**PF3D7_0212800 Multidrug efflux pump, putative in Plasmodium falciparum**

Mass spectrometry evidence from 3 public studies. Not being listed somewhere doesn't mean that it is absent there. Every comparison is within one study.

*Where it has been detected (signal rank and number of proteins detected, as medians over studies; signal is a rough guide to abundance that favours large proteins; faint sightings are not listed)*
cultured cells — no. 2500 of 4200 (1 study)
gametocytes — no. 2700 of 4300 (1 study)
asexual blood stage (Plasmodium falciparum with Homo sapiens) — no. 4000 of 5900 (1 study)

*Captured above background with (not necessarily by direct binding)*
streptavidin pull-downs from Plasmodium falciparum 3D7 blood-stage parasites expressing 2xFKBP-PfVAP and FRB-miniTurbo | rapalog-induced miniTurbo recruitment to PfVAP vs no rapalog | 2.4x (n=3)